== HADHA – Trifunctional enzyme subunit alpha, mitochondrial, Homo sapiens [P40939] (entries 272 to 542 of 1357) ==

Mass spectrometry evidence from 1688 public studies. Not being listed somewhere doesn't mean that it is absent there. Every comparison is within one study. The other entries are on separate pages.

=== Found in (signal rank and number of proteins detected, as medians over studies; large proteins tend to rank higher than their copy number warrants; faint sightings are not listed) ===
skin organoid epidermis  rank 230 of 7100 (1 study)
SiHa cells (Homo sapiens with Human papillomavirus type 16)  rank 170 of 3900 (1 study)
RD cells (Homo sapiens with Enterovirus A71)  rank 140 of 2600 (1 study)
left ventricle myocardium  rank 140 of 2700 (3 studies, 42 to 170)
U-937 cells  rank 190 of 4900 (7 studies, 120 to 320)
SNU-C5 cells (Homo sapiens with Escherichia coli)  rank 270 of 9100 (1 study)
UPMD2 cells  rank 160 of 3200 (1 study)
SCC13 cells  rank 190 of 4400 (1 study)
endothelial cells  rank 150 of 2700 (2 studies, 85 to 210)
SK-N-SH cells  rank 160 of 3300 (1 study)
bone marrow leukemic blasts  rank 130 of 2200 (1 study)
leukemic stem/progenitor cells  rank 250 of 7800 (1 study)
AC16 cells (Homo sapiens with Severe acute respiratory syndrome coronavirus 2)  rank 190 of 4400 (1 study)
glioblastoma stem cells  rank 160 of 2900 (2 studies, 75 to 240)
293T cells  rank 210 of 5400 (2 studies, 140 to 280)
SNU-C5 cells  rank 260 of 8000 (1 study)
hippocampal graft (Homo sapiens with Mus musculus)  rank 260 of 7600 (1 study)
VCaP cells  rank 230 of 6300 (2 studies, 150 to 310)
type 2 skeletal muscle fibers  rank 130 of 1900 (1 study)
ERα-CALUX cells  rank 200 of 4700 (1 study)
metastatic tumor  rank 130 of 2100 (1 study)
LGG275 astrocytoma cells  rank 220 of 5300 (1 study)
B-ALL cells  rank 130 of 1800 (1 study)
A549 cells  rank 230 of 6100 (32 studies, middle half 180 to 370)
OV231 cells  rank 250 of 7200 (1 study)
KG-1 cells  rank 230 of 6000 (1 study)
bone marrow mesenchymal stem cells  rank 190 of 4000 (3 studies, 110 to 620)
LNCaP cells  rank 210 of 5000 (8 studies, middle half 150 to 290)
bone marrow reticulocytes  rank 120 of 1700 (1 study)
CHLA-266 cells  rank 160 of 2700 (1 study)
cultured breast cell line  rank 250 of 6900 (1 study)
KBM-7 cells  rank 260 of 7500 (1 study)
SUIT-2.028 cells  rank 130 of 1700 (1 study)
iPSC-derived cardiomyocytes  rank 210 of 4600 (8 studies, middle half 86 to 380)
THP-1 cells (Homo sapiens with Mycobacterium marinum)  rank 170 of 3100 (1 study)
luminal progenitor cells  rank 230 of 5800 (1 study)
glioblastoma tumor  rank 170 of 3100 (1 study)
memory T cells  rank 230 of 5500 (1 study)
transplanted colon organoids  rank 210 of 4700 (1 study)
pancreatic tumor epithelium  rank 170 of 3200 (1 study)
pancreatic cancer cell lines  rank 180 of 3500 (1 study)
MEG-01 cells  rank 260 of 7300 (2 studies, 170 to 360)
granulosa cells  rank 200 of 4000 (4 studies, 91 to 480)
visceral adipose tissue  rank 150 of 2300 (3 studies, 140 to 210)
MEL202 R625G-DEG cells  rank 280 of 7900 (1 study)
RPMI-8226 cells  rank 220 of 4900 (3 studies, 99 to 360)
T24 cells  rank 240 of 5700 (3 studies, 150 to 1100)
TEX cells  rank 260 of 6800 (1 study)
Huh7 cells  rank 260 of 6900 (13 studies, middle half 120 to 530)
MAST109 cells  rank 300 of 8700 (1 study)
pancreas  rank 190 of 3600 (6 studies, 140 to 1200)
A549 cells (Homo sapiens with Severe acute respiratory syndrome coronavirus 2)  rank 200 of 4100 (4 studies, 100 to 390)
sonicate fluid  rank 170 of 2700 (1 study)
PC-3 cells  rank 240 of 5800 (10 studies, middle half 190 to 430)
liver metastasis  rank 270 of 7000 (1 study)
brain microvascular endothelial cells  rank 220 of 4900 (5 studies, 180 to 700)
SUM159PT cells  rank 240 of 5600 (6 studies, 96 to 950)
H292 cells  rank 130 of 1700 (1 study)
trophectoderm stem cells  rank 180 of 3000 (1 study)
colon  rank 210 of 4300 (9 studies, middle half 150 to 250)
uterosacral ligament  rank 96 of 870 (1 study)
proximal colon  rank 130 of 1600 (1 study)
Patu-T cells  rank 170 of 2800 (1 study)
lentoid bodies  rank 300 of 8700 (1 study)
fibroblasts (Homo sapiens with Murine respirovirus)  rank 280 of 7300 (1 study)
limbal epithelial stem cells  rank 210 of 4100 (1 study)
SH-SY5Y cells  rank 280 of 7100 (16 studies, middle half 190 to 550)
Flp-In T-REx 293 cells  rank 300 of 8300 (1 study)
MKN45 cells  rank 160 of 2400 (1 study)
cardiac microtissue  rank 190 of 3300 (1 study)
mature monocyte-derived dendritic cells (Homo sapiens with human herpesvirus 1)  rank 200 of 3800 (1 study)
COR-L24 cells  rank 300 of 8500 (1 study)
pancreatic neuroendocrine neoplasm  rank 280 of 7000 (1 study)
cerebellar cortex  rank 130 of 1500 (1 study)
glioblastoma  rank 200 of 3400 (8 studies, middle half 180 to 230)
fibroblasts  rank 260 of 5700 (6 studies, 200 to 350)
macrophages  rank 200 of 3600 (2 studies, 88 to 320)
OCI-AML2 cells  rank 250 of 5200 (2 studies, 160 to 340)
NCI-H838 cells  rank 190 of 3100 (1 study)
exocrine pancreas parenchyma  rank 170 of 2500 (1 study)
OECM-1 cells  rank 280 of 6700 (1 study)
KM12C cells  rank 280 of 6800 (1 study)
colorectal tumor  rank 220 of 4000 (5 studies, 150 to 760)
brain  rank 210 of 3800 (5 studies, 140 to 540)
KM12 cells  rank 250 of 5500 (2 studies, 93 to 420)
chorionic villi  rank 120 of 1100 (2 studies, 77 to 160)
NCI-H660 cells  rank 330 of 9500 (1 study)
distal colon  rank 140 of 1600 (1 study)
AMO-1 cells  rank 220 of 3900 (2 studies, 150 to 280)
KG-1a cells  rank 270 of 6000 (1 study)
bone marrow plasma cells  rank 250 of 4900 (2 studies, 83 to 410)
mobilized peripheral blood CD34+ cells  rank 320 of 8300 (1 study)
cancer-associated fibroblasts  rank 290 of 6700 (2 studies, 76 to 500)
A-498 cells  rank 260 of 5300 (2 studies, 200 to 320)
BE(2)-C cells  rank 260 of 5400 (2 studies, 220 to 310)
Huh1 cells  rank 270 of 5900 (2 studies, 120 to 420)
LS180 cells  rank 370 of 11000 (1 study)
ECRF24 cells  rank 200 of 3300 (1 study)
22Rv1 cells  rank 250 of 5100 (9 studies, middle half 220 to 390)
mesangial cells  rank 300 of 6800 (1 study)
monocyte-derived dendritic cells  rank 160 of 2100 (1 study)
breast  rank 170 of 2300 (6 studies, 110 to 530)
pancreatic cancer cells  rank 280 of 6300 (3 studies, 16 to 400)
SK-N-SH cells (Homo sapiens with West Nile virus)  rank 200 of 3200 (1 study)
SK-N-SH cells (Homo sapiens with Japanese encephalitis virus)  rank 200 of 3200 (1 study)
CD4+ T cells  rank 260 of 5200 (4 studies, 210 to 820)
GAMG cells  rank 300 of 7000 (2 studies, 220 to 390)
MIA PaCa-2 cells  rank 260 of 5100 (13 studies, middle half 110 to 330)
RD cells  rank 320 of 7700 (2 studies, 130 to 510)
Ewing sarcoma cells  rank 310 of 7300 (1 study)
chronic lymphocytic leukemia cells  rank 220 of 3800 (3 studies, 100 to 240)
BPH1 cells  rank 140 of 1600 (1 study)
SW480 cells  rank 290 of 6500 (9 studies, middle half 240 to 410)
low-density neutrophils  rank 210 of 3200 (1 study)
prostate cancer cells  rank 250 of 4500 (4 studies, 110 to 660)
induced hepatocytes  rank 280 of 5900 (1 study)
cerebral cortex  rank 270 of 5500 (5 studies, 270 to 740)
A549 cells (Homo sapiens with Influenza B virus)  rank 270 of 5300 (1 study)
HPAF-II cells  rank 190 of 2700 (3 studies, 180 to 390)
naive T cells  rank 270 of 5400 (1 study)
Ishikawa cells  rank 270 of 5400 (2 studies, 150 to 400)
skin fibroblasts  rank 230 of 3900 (10 studies, middle half 180 to 260)
iPSC-derived myoblasts  rank 280 of 5700 (1 study)
NCI-H2030 cells  rank 280 of 5600 (2 studies, 220 to 340)
pancreatic tumor  rank 270 of 5100 (4 studies, 130 to 320)
SKM-1 cells  rank 290 of 6000 (1 study)
N/TERT keratinocytes  rank 260 of 4700 (1 study)
regulatory T cells  rank 210 of 3100 (1 study)
cerebellum  rank 230 of 3700 (5 studies, 88 to 560)
brainstem  rank 240 of 4000 (1 study)
iPSC-derived podocytes  rank 220 of 3400 (1 study)
nasal mucosa  rank 190 of 2400 (2 studies, 120 to 250)
bone marrow stromal cells  rank 200 of 2800 (2 studies, 170 to 230)
mesenchymal stem cells  rank 260 of 4800 (4 studies, 140 to 410)
Capan-2 cells  rank 190 of 2400 (3 studies, 120 to 220)
glioma stem cells  rank 320 of 7000 (3 studies, 160 to 410)
thyroid gland  rank 240 of 4000 (3 studies, 130 to 440)
CD3+ T cells  rank 220 of 3100 (1 study)
MCF7 cells  rank 250 of 4100 (38 studies, middle half 150 to 390)
patient-derived tumoroids  rank 320 of 6600 (1 study)
ascending colon  rank 180 of 2300 (1 study)
A431/CCKBR cells  rank 230 of 3500 (1 study)
Burkitt lymphoma tumor  rank 270 of 4900 (1 study)
PEO1 cells  rank 310 of 6300 (1 study)
endometrial stromal cells  rank 140 of 1300 (1 study)
prostate cancer organoids  rank 330 of 7100 (1 study)
CuFi-5 cells  rank 240 of 3700 (1 study)
intermediate monocytes  rank 250 of 4100 (1 study)
T47D cells  rank 260 of 4300 (8 studies, middle half 150 to 340)
colon submucosa/wall  rank 220 of 3000 (1 study)
SK-BR-3 cells  rank 300 of 5600 (3 studies, 56 to 1700)
MCF10A cells  rank 230 of 3400 (11 studies, middle half 160 to 230)
LP-1 cells  rank 360 of 8100 (1 study)
tubulointerstitium  rank 140 of 1300 (1 study)
LM3 cells  rank 290 of 5300 (1 study)
monocytes  rank 220 of 2900 (4 studies, 72 to 320)
bone marrow  rank 250 of 3800 (2 studies, 210 to 290)
K562 cells  rank 310 of 5900 (24 studies, middle half 210 to 390)
Panc-1 cells  rank 300 of 5300 (9 studies, middle half 220 to 430)
coronary artery  rank 120 of 880 (1 study)
PNT1A cells  rank 300 of 5300 (1 study)
skin tumor  rank 240 of 3500 (2 studies, 220 to 270)
honeycomb cyst airway  rank 240 of 3500 (1 study)
UMRC-2 cells  rank 200 of 2400 (1 study)
aortic endothelial cells  rank 320 of 6100 (2 studies, 130 to 520)
HBEC3-KT cells  rank 280 of 4600 (1 study)
epidermal keratinocytes  rank 230 of 2900 (3 studies, 130 to 310)
NB1 cells  rank 380 of 8300 (2 studies, 130 to 640)
dental pulp stem cells  rank 280 of 4400 (1 study)
meibomian gland carcinoma cells  rank 260 of 3800 (1 study)
amniotic fluid cells  rank 220 of 2700 (1 study)
SD-1 cells  rank 320 of 5700 (1 study)
UM-UC-3 cells  rank 270 of 4100 (2 studies, 210 to 340)
pancreatic ductal adenocarcinoma xenograft (Homo sapiens with Mus musculus)  rank 230 of 2800 (1 study)
conventional CD4+ T cells  rank 230 of 3000 (1 study)
entorhinal cortex  rank 300 of 4800 (1 study)
microglia  rank 370 of 7200 (1 study)
MV4-11 cells  rank 340 of 6300 (6 studies, 140 to 680)
HMy2.C1R cells  rank 380 of 7700 (1 study)
air-liquid interface bronchial epithelial cultures (Homo sapiens with Rhinovirus C)  rank 190 of 1900 (1 study)
Mast97 cells  rank 410 of 8700 (1 study)
blood platelets  rank 220 of 2600 (4 studies, 89 to 500)
foreskin fibroblasts  rank 240 of 3000 (3 studies, 160 to 880)
BLM cells  rank 390 of 7700 (1 study)
SCC-25 cells  rank 250 of 3300 (1 study)
KM12SM cells  rank 360 of 6700 (1 study)
gingival fibroblasts (Homo sapiens with Human alphaherpesvirus 1)  rank 320 of 5200 (1 study)
H4 neuroglioma cells  rank 260 of 3500 (1 study)
medulloblastoma  rank 390 of 7700 (2 studies, 200 to 580)
colorectal cancer organoids  rank 300 of 4600 (4 studies, 110 to 470)
OE19 cells  rank 250 of 3200 (1 study)
coronary artery endothelial cells  rank 280 of 3900 (4 studies, 100 to 490)
HMC3 cells  rank 400 of 8100 (2 studies, 280 to 520)
blood outgrowth endothelial cells  rank 410 of 8300 (1 study)
PL45 cells  rank 220 of 2500 (1 study)
olfactory bulb  rank 250 of 3000 (2 studies, 220 to 270)
HFE145 cells  rank 220 of 2400 (1 study)
exocrine pancreas  rank 340 of 5800 (2 studies, 230 to 460)
BJ-5ta cells  rank 360 of 6400 (1 study)
OMM2.5 cells  rank 260 of 3400 (1 study)
HSC-6 cells  rank 260 of 3200 (1 study)
C-28/I2 cells  rank 280 of 3800 (1 study)
Hs 578T cells  rank 340 of 5600 (2 studies, 81 to 600)
SW1463 cells  rank 420 of 8600 (1 study)
ACHN cells  rank 270 of 3400 (1 study)
H4 cells  rank 330 of 5100 (1 study)
BT-549 cells  rank 350 of 5900 (4 studies, 210 to 840)
RERF-LC-KJ cells  rank 260 of 3300 (1 study)
monocyte-derived mature dendritic cells (Homo sapiens with Human alphaherpesvirus 2)  rank 290 of 3900 (1 study)
MM.1S cells  rank 350 of 5600 (8 studies, middle half 100 to 460)
OVCAR-3 cells  rank 400 of 7300 (3 studies, 230 to 650)
HUVEC  rank 360 of 6000 (7 studies, 60 to 640)
RS4;11 cells  rank 350 of 5800 (1 study)
gastric tumor tissue  rank 180 of 1500 (1 study)
epidermis of skin equivalent  rank 280 of 3700 (1 study)
SK-MEL-239 cells  rank 320 of 4700 (1 study)
A1847 cells  rank 310 of 4400 (1 study)
MCF7-TR cells  rank 170 of 1300 (1 study)
HFE cells  rank 190 of 1700 (1 study)
white matter  rank 210 of 2000 (6 studies, 160 to 460)
esophagus  rank 250 of 2800 (6 studies, 87 to 560)
pancreatic stroma  rank 210 of 2000 (1 study)
dermal fibroblasts  rank 350 of 5300 (10 studies, middle half 220 to 660)
prefrontal cortex  rank 190 of 1600 (3 studies, 180 to 1000)
A549-ACE2 cells (Homo sapiens with Severe acute respiratory syndrome coronavirus 2)  rank 360 of 5700 (3 studies, 96 to 500)
substantia nigra  rank 270 of 3200 (4 studies, 92 to 390)
pelvis  rank 350 of 5400 (1 study)
WM-266-4 cells  rank 240 of 2500 (1 study)
subcutaneous adipose tissue  rank 270 of 3100 (4 studies, 170 to 1100)
gingival epithelial cells  rank 160 of 1100 (1 study)
CD8+ T cell clones  rank 260 of 2800 (1 study)
HPDE cells  rank 240 of 2500 (1 study)
jejunal enteroids  rank 400 of 6700 (1 study)
anterior lens capsule  rank 360 of 5500 (1 study)
cardiac endothelial cells  rank 450 of 8400 (1 study)
liver endothelial cells  rank 450 of 8400 (1 study)
astrocytes  rank 310 of 4000 (3 studies, 48 to 430)
meningioma  rank 160 of 1100 (3 studies, 160 to 180)
aortic smooth muscle cells  rank 360 of 5300 (1 study)
sensorimotor cortex  rank 280 of 3200 (1 study)
TIG-3 cells  rank 400 of 6700 (1 study)
MOLT-4 cells  rank 370 of 5600 (2 studies, 300 to 440)
vertebra  rank 370 of 5700 (1 study)
lung endothelial cells  rank 450 of 8500 (1 study)
podocytes  rank 260 of 2700 (2 studies, 170 to 340)
monocyte-derived mature dendritic cells (Homo sapiens with Human alphaherpesvirus 1)  rank 310 of 3900 (1 study)
SiHa cells  rank 190 of 1400 (1 study)
trophoblast stem cells  rank 360 of 5200 (2 studies, 240 to 480)
A549-ACE2 cells  rank 380 of 5700 (3 studies, 89 to 520)
coronary artery smooth muscle cells  rank 300 of 3600 (2 studies, 260 to 340)
HCC1937 cells  rank 320 of 4100 (1 study)
bronchial epithelial cells (Homo sapiens with Severe acute respiratory syndrome coronavirus 2)  rank 370 of 5400 (1 study)
HPAC cells  rank 240 of 2400 (3 studies, 110 to 280)
mammary gland  rank 150 of 950 (1 study)
1BR3-hTERT cells  rank 430 of 7400 (1 study)
LNCaP-abl cells  rank 220 of 1900 (1 study)
H1792 cells  rank 270 of 2900 (1 study)
2102Ep cells  rank 290 of 3200 (1 study)
kidney endothelial cells  rank 470 of 8500 (1 study)
epithelium overlying fibroblastic foci  rank 260 of 2500 (1 study)
A431 cells  rank 400 of 6200 (4 studies, 280 to 470)
hippocampus  rank 330 of 4100 (4 studies, 97 to 450)
A375 cells  rank 390 of 5600 (16 studies, middle half 270 to 440)
diffuse intrinsic pontine glioma cells  rank 260 of 2600 (1 study)
JeKo-1 cells  rank 390 of 5500 (1 study)
SK-OV-3 cells  rank 300 of 3400 (6 studies, 140 to 1100)
ARPE-19 cells  rank 420 of 6600 (2 studies, 190 to 660)
umbilical vein endothelial cells  rank 340 of 4100 (6 studies, 230 to 610)
carotid atherosclerotic plaque  rank 290 of 3000 (2 studies, 100 to 470)
urinary bladder  rank 290 of 3100 (2 studies, 230 to 350)
neutrophils  rank 280 of 2900 (5 studies, 150 to 620)